TMEM33 (Uncharacterized protein) in Gallus gallus

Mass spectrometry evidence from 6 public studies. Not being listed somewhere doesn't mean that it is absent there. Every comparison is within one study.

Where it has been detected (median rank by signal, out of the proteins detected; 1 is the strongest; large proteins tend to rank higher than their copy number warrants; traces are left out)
  chondrogenic micromass culture; no. 1000 of 5900 (1 study)
  brain; no. 1200 of 6300 (1 study)
  liver; no. 1300 of 5300 (1 study)
  DT40 cells; no. 1800 of 5100 (2 studies, 1700 to 2000)

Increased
  day 15 vs day 1 of chondrogenic culture [chondrogenic micromass cultures from chicken embryonic limb bud chondroprogenitor cells]: 2.3x (n=3)

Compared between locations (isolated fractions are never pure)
  migrasomes (collagen) vs cell body [Gallus gallus embryo cells]: 2.5x higher (n=3)